**PE O-18:2_22:2**

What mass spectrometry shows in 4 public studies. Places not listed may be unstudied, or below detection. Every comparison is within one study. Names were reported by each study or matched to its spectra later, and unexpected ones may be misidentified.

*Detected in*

  K562 cells (Homo sapiens)	1 study
  blood plasma (Homo sapiens)	1 study
  A549 cells (Homo sapiens)	1 study
  A549 cells (Homo sapiens with Rickettsia parkeri)	1 study
  PANC-1 cells (Homo sapiens)	1 study

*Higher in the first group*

  gemcitabine-resistant vs control, in human Panc1 pancreatic ductal adenocarcinoma cells: 1.6× (n=3)